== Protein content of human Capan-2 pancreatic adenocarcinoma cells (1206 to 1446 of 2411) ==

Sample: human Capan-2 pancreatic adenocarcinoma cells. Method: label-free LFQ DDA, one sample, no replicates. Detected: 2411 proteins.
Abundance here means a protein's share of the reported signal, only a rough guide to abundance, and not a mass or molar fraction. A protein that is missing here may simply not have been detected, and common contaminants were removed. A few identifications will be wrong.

Gene name,Protein,Abundance (ppm)
SNX2,Sorting nexin-2,73
SCCPDH,Saccharopine dehydrogenase-like oxidoreductase,73
LETM1,Mitochondrial proton/calcium exchanger protein,73
SNRPE,Small nuclear ribonucleoprotein E,73
TAX1BP3,Tax1-binding protein 3,73
OCIAD1,OCIA domain-containing protein 1,73
PHPT1,14 kDa phosphohistidine phosphatase,72
SRSF5,Serine/arginine-rich splicing factor 5,72
NDUFA5,NADH dehydrogenase [ubiquinone] 1 alpha subcomplex subunit 5,72
ATXN10,Ataxin-10,72
ATP1B1,Sodium/potassium-transporting ATPase subunit beta-1,71
TUBB6,Tubulin beta-6 chain,71
GDI1,Rab GDP dissociation inhibitor alpha,71
SPTLC1,Serine palmitoyltransferase 1,71
SWAP70,Switch-associated protein 70,71
SLC25A24,Mitochondrial adenyl nucleotide antiporter SLC25A24,71
BRIX1,Ribosome biogenesis protein BRX1 homolog,71
DFFA,DNA fragmentation factor subunit alpha,70
NUP155,Nuclear pore complex protein Nup155,70
KPNA6/KPNA5,Importin subunit alpha-7,70
TK1,"Thymidine kinase, cytosolic",70
C11orf54,Ester hydrolase C11orf54,70
SEC24B,Protein transport protein Sec24B,70
NIT2,Omega-amidase NIT2,70
ADAM10,Disintegrin and metalloproteinase domain-containing protein 10,70
NOMO2/NOMO3,BOS complex subunit NOMO2,70
GRB2,Growth factor receptor-bound protein 2,70
GRSF1,G-rich sequence factor 1,70
DDX19A,ATP-dependent RNA helicase DDX19A,69
TOMM22,Mitochondrial import receptor subunit TOM22 homolog,69
DYNC1LI1,Cytoplasmic dynein 1 light intermediate chain 1,69
NFKB2,Nuclear factor NF-kappa-B p100 subunit,69
ABCF2,ATP-binding cassette sub-family F member 2,69
AP2M1,AP-2 complex subunit mu,69
RHEB,GTP-binding protein Rheb,69
WBP11,WW domain-binding protein 11,69
SPAG9,C-Jun-amino-terminal kinase-interacting protein 4,69
THBS1,Thrombospondin-1,68
SUMF2,Inactive C-alpha-formylglycine-generating enzyme 2,68
WDR77,Methylosome protein WDR77,68
FIS1,Mitochondrial fission 1 protein,68
CFL2,Cofilin-2,68
PFDN5,Prefoldin subunit 5,68
RER1,Protein RER1,68
NAXE,NAD(P)H-hydrate epimerase,68
NANS,N-acetylneuraminate-9-phosphate synthase,68
GIPC1,PDZ domain-containing protein GIPC1,68
TNKS1BP1,182 kDa tankyrase-1-binding protein,68
ST14,Suppressor of tumorigenicity 14 protein,68
ICAM1,Intercellular adhesion molecule 1,68
DYNLRB1/DYNLRB2,Dynein light chain roadblock-type 1,67
NAPA,Alpha-soluble NSF attachment protein,67
ADD3,Gamma-adducin,67
PAIP1,Polyadenylate-binding protein-interacting protein 1,67
NUDCD1,NudC domain-containing protein 1,67
STK39,STE20/SPS1-related proline-alanine-rich protein kinase,66
GCLC,Glutamate--cysteine ligase catalytic subunit,66
ATP5IF1,"ATPase inhibitor, mitochondrial",66
RAB10,Ras-related protein Rab-10,66
POGLUT3,Protein O-glucosyltransferase 3,66
NUP205,Nuclear pore complex protein Nup205,66
SPINT1,Kunitz-type protease inhibitor 1,66
SOAT1,Sterol O-acyltransferase 1,66
MRPL1,Large ribosomal subunit protein uL1m,66
PARD6B,Partitioning defective 6 homolog beta,66
HEXB,Beta-hexosaminidase subunit beta,66
EHD4,EH domain-containing protein 4,66
UMPS,Uridine 5'-monophosphate synthase,66
STAT3,Signal transducer and activator of transcription 3,66
FARSA,Phenylalanine--tRNA ligase alpha subunit,65
SART3,"Spliceosome associated factor 3, U4/U6 recycling protein",65
TATDN1,Deoxyribonuclease TATDN1,65
SF3B5,Splicing factor 3B subunit 5,65
PSMD10,26S proteasome non-ATPase regulatory subunit 10,65
GNPDA1,Glucosamine-6-phosphate deaminase 1,65
SLC25A1,"Tricarboxylate transport protein, mitochondrial",65
SRSF9,Serine/arginine-rich splicing factor 9,65
ACSL4,Long-chain-fatty-acid--CoA ligase 4,65
RBP1,Retinol-binding protein 1,65
CYB5B,Cytochrome b5 type B,65
SEC23IP,SEC23-interacting protein,65
GRHPR,Glyoxylate reductase/hydroxypyruvate reductase,65
MTDH,Protein LYRIC,65
NUP98,Nuclear pore complex protein Nup98-Nup96,64
SRSF11,Serine/arginine-rich splicing factor 11,64
PHF5A,PHD finger-like domain-containing protein 5A,64
TNC,Tenascin,64
COX6C,Cytochrome c oxidase subunit 6C,64
LAMA3,Laminin subunit alpha-3,64
ZNF185,Zinc finger protein 185,64
BID,BH3-interacting domain death agonist,64
DHFR,Dihydrofolate reductase,64
MRTO4,mRNA turnover protein 4 homolog,64
SAR1A,Small COPII coat GTPase SAR1A,64
ACAA2,"3-ketoacyl-CoA thiolase, mitochondrial",64
RAE1,mRNA export factor RAE1,64
COPS3,COP9 signalosome complex subunit 3,64
LAMB1,Laminin subunit beta-1,63
PTBP3,Polypyrimidine tract-binding protein 3,63
SEC11A,Signal peptidase complex catalytic subunit SEC11A,63
PPP2R2A,Serine/threonine-protein phosphatase 2A 55 kDa regulatory subunit B alpha isoform,63
PSMB8,Proteasome subunit beta type-8,63
PPIL1,Peptidyl-prolyl cis-trans isomerase-like 1,63
RNPS1,RNA-binding protein with serine-rich domain 1,63
LSM3,U6 snRNA-associated Sm-like protein LSm3,63
TMEM33,Transmembrane protein 33,63
TOMM40,Mitochondrial import receptor subunit TOM40 homolog,63
SUCLA2,"Succinate--CoA ligase [ADP-forming] subunit beta, mitochondrial",62
SGPL1,Sphingosine-1-phosphate lyase 1,62
USP10,Ubiquitin carboxyl-terminal hydrolase 10,62
COASY,Bifunctional coenzyme A synthase,62
PTPA,Serine/threonine-protein phosphatase 2A activator,62
DARS2,"Aspartate--tRNA ligase, mitochondrial",62
CYB5R3,NADH-cytochrome b5 reductase 3,62
TTC1,Tetratricopeptide repeat protein 1,62
LOXL4,Lysyl oxidase homolog 4,62
SVIL,Supervillin,61
TBCB,Tubulin-folding cofactor B,61
TMA7,Translation machinery-associated protein 7,61
USP9X,Ubiquitin carboxyl-terminal hydrolase 9X,61
ZMPSTE24,CAAX prenyl protease 1 homolog,61
GOLGA3,Golgin subfamily A member 3,61
SCD,Stearoyl-CoA desaturase,61
PRPF4,U4/U6 small nuclear ribonucleoprotein Prp4,61
SGTA,Small glutamine-rich tetratricopeptide repeat-containing protein alpha,61
TIGAR,"Fructose-2,6-bisphosphatase TIGAR",61
TOMM34,Mitochondrial import receptor subunit TOM34,61
DDX39A,ATP-dependent RNA helicase DDX39A,61
HSPBP1,Hsp70-binding protein 1,61
SUCLG2,"Succinate--CoA ligase [GDP-forming] subunit beta, mitochondrial",60
TNPO3,Transportin-3,60
TFAM,"Transcription factor A, mitochondrial",60
NDUFA8,NADH dehydrogenase [ubiquinone] 1 alpha subcomplex subunit 8,60
MIX23,Protein MIX23,60
CYB5A,Cytochrome b5,59
ENOPH1,Enolase-phosphatase E1,59
CGN,Cingulin,59
SCAMP3,Secretory carrier-associated membrane protein 3,59
MCTS1,Malignant T-cell-amplified sequence 1,59
NOP2,28S rRNA (cytosine(4447)-C(5))-methyltransferase,59
COX17,Cytochrome c oxidase copper chaperone,59
ATP6V1C1,V-type proton ATPase subunit C 1,59
RPRD1B,Regulation of nuclear pre-mRNA domain-containing protein 1B,59
FAM50A,Protein FAM50A,59
SH3GL1,Endophilin-A2,59
GNAS,Guanine nucleotide-binding protein G(s) subunit alpha isoforms short,58
COPS6,COP9 signalosome complex subunit 6,58
SF3B6,Splicing factor 3B subunit 6,58
COPS4,COP9 signalosome complex subunit 4,58
EXOC4,Exocyst complex component 4,58
WDR82,WD repeat-containing protein 82,58
DPY30,Protein dpy-30 homolog,58
VAMP2,Vesicle-associated membrane protein 2,58
SFXN3,Sideroflexin-3,57
RRM1,Ribonucleoside-diphosphate reductase large subunit,57
NAPRT,Nicotinate phosphoribosyltransferase,57
ALDH16A1,Aldehyde dehydrogenase family 16 member A1,57
PRKAR1A,cAMP-dependent protein kinase type I-alpha regulatory subunit,57
NMES1,Normal mucosa of esophagus-specific gene 1 protein,57
DHCR24,Delta(24)-sterol reductase,56
LAMTOR5,Ragulator complex protein LAMTOR5,56
MYG1,MYG1 exonuclease,56
PLCB3,"1-phosphatidylinositol 4,5-bisphosphate phosphodiesterase beta-3",56
DNM2,Dynamin-2,56
ACSF2,"Medium-chain acyl-CoA ligase ACSF2, mitochondrial",56
ADD1,Alpha-adducin,56
HIBADH,"3-hydroxyisobutyrate dehydrogenase, mitochondrial",56
NIPSNAP1,Protein NipSnap homolog 1,56
UBA3,NEDD8-activating enzyme E1 catalytic subunit,56
SEC23B,Protein transport protein Sec23B,56
SNRPG/SNRPGP15,Small nuclear ribonucleoprotein G,56
BAG2,BAG family molecular chaperone regulator 2,56
API5,Apoptosis inhibitor 5,56
TRIM29,Tripartite motif-containing protein 29,56
DLG1,Disks large homolog 1,55
U2SURP,U2 snRNP-associated SURP motif-containing protein,55
OSBPL3,Oxysterol-binding protein-related protein 3,55
PHF6,PHD finger protein 6,55
PITRM1,"Presequence protease, mitochondrial",55
PGRMC1,Membrane-associated progesterone receptor component 1,55
FDFT1,Squalene synthase,55
PIR,Pirin,55
NSDHL,"Sterol-4-alpha-carboxylate 3-dehydrogenase, decarboxylating",55
CKAP5,Cytoskeleton-associated protein 5,55
NCAPG,Condensin complex subunit 3,55
ADSL,Adenylosuccinate lyase,55
CERS2,Ceramide synthase 2,55
PPP1R7,Protein phosphatase 1 regulatory subunit 7,55
NCBP1,Nuclear cap-binding protein subunit 1,55
TPD52,Tumor protein D52,54
PLXNB2,Plexin-B2,54
NUP62,Nuclear pore glycoprotein p62,54
GET3,ATPase GET3,54
PEPD,Xaa-Pro dipeptidase,54
LSM2,U6 snRNA-associated Sm-like protein LSm2,54
GORASP2,Golgi reassembly-stacking protein 2,54
CDK2,Cyclin-dependent kinase 2,54
LPCAT2,Lysophosphatidylcholine acyltransferase 2,54
ALPP,"Alkaline phosphatase, placental type",54
RAVER1,Ribonucleoprotein PTB-binding 1,54
SEPHS1,"Selenide, water dikinase 1",54
ECE1,Endothelin-converting enzyme 1,54
PPAT,Amidophosphoribosyltransferase,54
HARS1,"Histidine--tRNA ligase, cytoplasmic",54
ANKFY1,Rabankyrin-5,53
DYNC1LI2,Cytoplasmic dynein 1 light intermediate chain 2,53
NDUFA4,Cytochrome c oxidase subunit NDUFA4,53
PSMD5,26S proteasome non-ATPase regulatory subunit 5,53
NNT,"NAD(P) transhydrogenase, mitochondrial",53
GBA1,Lysosomal acid glucosylceramidase,53
SRM,Spermidine synthase,53
COLGALT1,Procollagen galactosyltransferase 1,53
TSC22D1,TSC22 domain family protein 1,52
TKFC,Triokinase/FMN cyclase,52
AASDHPPT,L-aminoadipate-semialdehyde dehydrogenase-phosphopantetheinyl transferase,52
PDS5A,Sister chromatid cohesion protein PDS5 homolog A,52
ARL6IP5,PRA1 family protein 3,52
GPS1,COP9 signalosome complex subunit 1,52
RDH11,Retinol dehydrogenase 11,52
SRPRB,Signal recognition particle receptor subunit beta,52
ARPC5L,Actin-related protein 2/3 complex subunit 5-like protein,52
SUPT5H,Transcription elongation factor SPT5,51
PROSER2,Proline and serine-rich protein 2,51
PPME1,Protein phosphatase methylesterase 1,51
IRF2BP2,Interferon regulatory factor 2-binding protein 2,51
TRMT112,Multifunctional methyltransferase subunit TRM112-like protein,51
PON2,Serum paraoxonase/arylesterase 2,51
GALNT7,N-acetylgalactosaminyltransferase 7,51
AIFM2,Ferroptosis suppressor protein 1,51
PLAU,Urokinase-type plasminogen activator,51
SULT2B1,Sulfotransferase 2B1,51
TIPRL,TIP41-like protein,51
MTAP,S-methyl-5'-thioadenosine phosphorylase,51
PRKAR2A,cAMP-dependent protein kinase type II-alpha regulatory subunit,50
POLR2B,DNA-directed RNA polymerase II subunit RPB2,50
SH3GLB2,Endophilin-B2,50
CHMP1A,Charged multivesicular body protein 1a,50
GNAI3,Guanine nucleotide-binding protein G(i) subunit alpha-3,50
MSH2,DNA mismatch repair protein Msh2,50
ACADM,"Medium-chain specific acyl-CoA dehydrogenase, mitochondrial",50
CCAR1,Cell division cycle and apoptosis regulator protein 1,50